# C5orf22 (UPF0489 protein C5orf22) in Homo sapiens (entries 1 to 156 of 313)

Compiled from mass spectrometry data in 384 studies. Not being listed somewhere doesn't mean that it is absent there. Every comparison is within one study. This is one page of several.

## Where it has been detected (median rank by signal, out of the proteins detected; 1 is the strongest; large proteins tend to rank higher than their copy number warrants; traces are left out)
• mammary xenograft tumor (Homo sapiens with Mus musculus); rank 1600 of 8100 (1 study)
• MNT-1 cells; rank 1500 of 5800 (2 studies, 1400 to 1700)
• BeWo b30 cells; rank 1400 of 4000 (1 study)
• HUVEC-CS cells; rank 1800 of 5900 (1 study)
• melanoma cells; rank 2200 of 7400 (1 study)
• NLF cells; rank 1600 of 3600 (1 study)
• MOLM-13 cells; rank 2200 of 6600 (2 studies, 1800 to 2700)
• LX-2 cells; rank 2400 of 7300 (2 studies, 840 to 3900)
• Flp-In 293 cells; rank 2400 of 7700 (1 study)
• GSC456 glioblastoma stem cells; rank 2300 of 7000 (1 study)
• LNCaP cells; rank 2400 of 6400 (4 studies, 1900 to 2800)
• SK-N-BE(2)-C cells; rank 2000 of 4700 (1 study)
• SK-MEL-28 cells; rank 3200 of 11000 (1 study)
• SeAx cells; rank 1800 of 3500 (1 study)
• OMM2.5 cells; rank 1800 of 3400 (1 study)
• lymphoma cell lines; rank 2900 of 9100 (1 study)
• foreskin fibroblasts; rank 2900 of 9000 (1 study)
• cervical squamous cell carcinoma cells; rank 2600 of 6300 (1 study)
• neural stem cells; rank 3000 of 8400 (2 studies, 2900 to 3100)
• SK-MEL-239 cells; rank 2300 of 4700 (1 study)
• MFM223 and MDA-MB-231 cells; rank 2800 of 6900 (1 study)
• MV4-11 cells; rank 2900 of 7400 (3 studies, 2800 to 3500)
• pancreatic cancer cell lines; rank 2000 of 3500 (1 study)
• 22Rv1 cells; rank 2600 of 5800 (2 studies, 1800 to 3400)
• DLD-1 cells; rank 3300 of 8900 (3 studies, 2700 to 4100)
• K029A cells; rank 2800 of 6600 (1 study)
• KM12C cells; rank 2800 of 6800 (1 study)
• MO3.13 cells; rank 1900 of 3100 (1 study)
• naive pluripotent stem cells; rank 2300 of 4300 (1 study)
• WM239A cells; rank 3000 of 7200 (1 study)
• DU145 cells; rank 2800 of 6200 (2 studies, 2500 to 3000)
• AML cells; rank 2900 of 6600 (1 study)
• BT-474 cells; rank 2700 of 5800 (4 studies, 2400 to 3500)
• cultured breast cell line; rank 3000 of 6900 (1 study)
• QBI-293 cells; rank 3000 of 7000 (1 study)
• prostate cancer cells; rank 3600 of 9600 (1 study)
• IMR-90 cells; rank 3100 of 7500 (1 study)
• VL-17A cells; rank 2800 of 6100 (1 study)
• epithelial cells; rank 1900 of 2900 (1 study)
• bone marrow plasma cells; rank 2300 of 3900 (1 study)
• BxPC-3 cells; rank 2100 of 3400 (2 studies, 2100 to 2200)
• NCI-H660 cells; rank 3600 of 9500 (1 study)
• HCC1937 cells; rank 2400 of 4100 (1 study)
• Flp-In T-REx 293 cells; rank 3400 of 8300 (1 study)
• NCI-H2030 cells; rank 2800 of 5600 (2 studies, 2500 to 3100)
• LS174T cells; rank 2600 of 4700 (2 studies, 2400 to 2800)
• stem cell-derived islets; rank 2600 of 4700 (1 study)
• mammary epithelial and breast cancer cell lines; rank 2500 of 4300 (1 study)
• MM.1S cells; rank 3000 of 6100 (6 studies, 2000 to 3300)
• KM12SM cells; rank 3100 of 6700 (1 study)
• HEK293 Flp-In cells; rank 3500 of 8400 (1 study)
• KYSE-270 cells; rank 3500 of 8300 (1 study)
• HepG2 cells; rank 3300 of 7200 (11 studies, middle half 3200 to 4000)
• neurons; rank 3000 of 5800 (1 study)
• colon cancer cells; rank 3100 of 6100 (1 study)
• NCI-H1975 cells; rank 3500 of 7900 (1 study)
• T-REx-293 cells; rank 3300 of 7100 (2 studies, 3000 to 3700)
• HEK293A cells; rank 2600 of 4400 (1 study)
• SCaBER cells; rank 2900 of 5400 (1 study)
• HCT-15 cells; rank 3100 of 5900 (2 studies, 2500 to 3600)
• A375 cells; rank 3200 of 6200 (10 studies, middle half 2800 to 3600)
• NT2-D1 cells; rank 2800 of 4800 (1 study)
• HAP1 cells; rank 3400 of 7100 (9 studies, middle half 3100 to 3600)
• NCI-H929 cells; rank 3700 of 8500 (1 study)
• HPAC cells; rank 3200 of 6100 (1 study)
• MCF-7 cells; rank 3300 of 6600 (15 studies, middle half 2600 to 4000)
• PC-3 cells; rank 3500 of 7200 (6 studies, 2600 to 4800)
• HaCaT cells; rank 3900 of 9000 (2 studies, 3200 to 4600)
• Jurkat cells; rank 3400 of 6700 (12 studies, middle half 2700 to 3900)
• Panc-1 cells; rank 3400 of 6600 (5 studies, 2100 to 4100)
• HCT116 cells; rank 3300 of 6300 (17 studies, middle half 2700 to 4000)
• HEK293 cells; rank 3500 of 7000 (25 studies, middle half 2800 to 4100)
• RKO cells; rank 3600 of 7300 (3 studies, 3400 to 4100)
• THP-1 macrophages (Homo sapiens with Vaccinia virus); rank 3600 of 7200 (1 study)
• stem cell-derived cerebral organoids; rank 3200 of 5600 (1 study)
• MelJuSo cells; rank 3500 of 6700 (1 study)
• H460 cells; rank 3400 of 6500 (1 study)
• SUM159PT cells; rank 3500 of 6800 (2 studies, 2800 to 4200)
• double-positive cells; rank 3300 of 5800 (1 study)
• Kasumi-1 cells; rank 2800 of 4200 (1 study)
• SK-N-BE(2) cells; rank 3600 of 6800 (2 studies, 3000 to 4100)
• 143B cells; rank 2900 of 4500 (1 study)
• AMO-1 cells; rank 3200 of 5300 (1 study)
• MIA PaCa-2 cells; rank 3300 of 5700 (4 studies, 1800 to 4200)
• GAMG cells; rank 3600 of 7000 (2 studies, 3500 to 3800)
• U937 cells; rank 3600 of 6800 (2 studies, 3300 to 4000)
• SNU-387 cells; rank 3500 of 6300 (2 studies, 2200 to 4700)
• THP-1 cells; rank 3400 of 6000 (7 studies, 1100 to 4300)
• RC-K8 cells; rank 3900 of 7800 (1 study)
• U2OS cells; rank 3900 of 7600 (7 studies, 3100 to 4000)
• HEK293T cells; rank 3700 of 7100 (20 studies, middle half 2900 to 4100)
• head and neck squamous cell carcinoma tumor; rank 4200 of 9200 (1 study)
• iPSC-derived neurons; rank 4000 of 8100 (3 studies, 2500 to 5600)
• MD55A3 cells; rank 3900 of 7700 (1 study)
• JJN-3 cells; rank 4100 of 8400 (1 study)
• differentiated neural progenitor cells; rank 3400 of 5900 (1 study)
• THP-1 macrophages; rank 3300 of 5600 (3 studies, 3100 to 3800)
• SW620 cells; rank 3800 of 7300 (2 studies, 3500 to 4200)
• NCI-H1568 cells; rank 3800 of 7200 (1 study)
• K562 cells; rank 3600 of 6500 (16 studies, middle half 3200 to 4000)
• BE(2)-C cells; rank 3900 of 7400 (1 study)
• OVSAHO cells; rank 3200 of 5000 (1 study)
• OV81.2 cells; rank 3900 of 7200 (1 study)
• PNT1A cells; rank 3300 of 5300 (1 study)
• A2780 cells; rank 4000 of 7600 (2 studies, 3600 to 4400)
• NCI-H23 cells; rank 3600 of 6100 (2 studies, 2400 to 4800)
• HFFF-TERT fibroblasts (Homo sapiens with human cytomegalovirus); rank 4000 of 7300 (1 study)
• HT-1080 cells; rank 4400 of 8900 (1 study)
• SH-SY5Y cells; rank 4000 of 7500 (12 studies, middle half 3000 to 4500)
• A549 cells; rank 4100 of 7700 (10 studies, middle half 3900 to 4200)
• embryonic stem cells; rank 4200 of 8100 (4 studies, 3600 to 4500)
• SW480 cells; rank 4000 of 7400 (4 studies, 2500 to 4500)
• HFFF-TERT fibroblasts (Homo sapiens with Vaccinia virus); rank 3900 of 6900 (2 studies)
• GP2d cells; rank 3700 of 6200 (1 study)
• pluripotent stem cells; rank 3500 of 5600 (1 study)
• embryoid bodies; rank 4000 of 7200 (1 study)
• iPSC-derived neuronal cells; rank 4100 of 7600 (1 study)
• HL-60 cells; rank 3500 of 5400 (3 studies, 1400 to 3900)
• OECM-1 cells; rank 3900 of 6700 (1 study)
• KBM-7 cells; rank 4100 of 7500 (1 study)
• LP-1 cells; rank 4300 of 8100 (1 study)
• BT-20 cells; rank 4300 of 8100 (1 study)
• MEL202 R625G-DEG cells; rank 4300 of 7900 (1 study)
• OCI-AML3 cells; rank 3400 of 5100 (2 studies, 2700 to 4100)
• H4 cells; rank 3500 of 5100 (1 study)
• A-498 cells; rank 4200 of 7400 (1 study)
• T47D cells; rank 3600 of 5300 (4 studies, 1900 to 4000)
• 293T cells (Homo sapiens with Severe acute respiratory syndrome coronavirus 2); rank 4300 of 7600 (1 study)
• IGROV1 cells; rank 3500 of 5200 (1 study)
• MDA-MB-468 cells; rank 5100 of 11000 (1 study)
• cholangiocytes; rank 4300 of 7500 (1 study)
• COR-L24 cells; rank 4500 of 8500 (1 study)
• LS180 cells; rank 5100 of 11000 (1 study)
• iPSC-derived dopaminergic neurons; rank 4600 of 8800 (1 study)
• A375R cells; rank 3700 of 5600 (1 study)
• induced pluripotent stem cells; rank 4400 of 7800 (11 studies, middle half 4000 to 4600)
• umbilical vein endothelial cells; rank 4000 of 6500 (1 study)
• 293T cells; rank 4300 of 7600 (1 study)
• A549 cells (Homo sapiens with Simian adenovirus Y25 with Severe acute respiratory syndrome coronavirus 2); rank 4000 of 6400 (1 study)
• BT-549 cells; rank 3800 of 5900 (2 studies, 3200 to 4500)
• A549-ACE2 cells; rank 3600 of 5100 (1 study)
• EGI-1 cells; rank 3800 of 5800 (1 study)
• SK-MEL-147 cells; rank 4500 of 8000 (1 study)
• iPSC-derived cardiomyocytes; rank 4000 of 6400 (4 studies, 2300 to 4700)
• A431 cells; rank 4500 of 7900 (1 study)
• DAOY cells; rank 3900 of 5900 (2 studies, 3000 to 4900)
• OPM-2 cells; rank 4600 of 8100 (1 study)
• cultured cancer cells; rank 4700 of 8300 (1 study)
• neural progenitor cells; rank 4400 of 7300 (3 studies, 3700 to 4900)
• SU.86.86 cells; rank 4600 of 7900 (1 study)
• OVCAR-8 cells; rank 4200 of 6600 (1 study)
• induced neurons; rank 4600 of 7800 (2 studies, 2800 to 6400)
• skin fibroblasts; rank 4500 of 7300 (2 studies, 3700 to 5200)
• HUVEC; rank 4800 of 8500 (3 studies, 3800 to 5200)
• hESC-derived organoids; rank 4400 of 7200 (1 study)
• MEG-01 cells; rank 4500 of 7400 (1 study)